Title: Vibrio cholerae speA – Biosynthetic arginine decarboxylase

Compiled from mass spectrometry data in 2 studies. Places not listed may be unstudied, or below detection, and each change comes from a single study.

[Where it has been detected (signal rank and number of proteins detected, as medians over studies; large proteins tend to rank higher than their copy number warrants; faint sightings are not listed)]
  cultured cells — no. 250 of 2200 (1 study)

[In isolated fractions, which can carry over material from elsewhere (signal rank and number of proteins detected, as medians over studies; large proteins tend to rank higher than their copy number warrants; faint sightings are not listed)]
  cultured cells, membranes — no. 360 of 1700 (1 study)

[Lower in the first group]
  Vibrio cholerae cells; rpoN knockout vs wild type: 1.5x (n=4)
  Vibrio cholerae cells; luxO knockout vs wild type: 1.4x (n=4)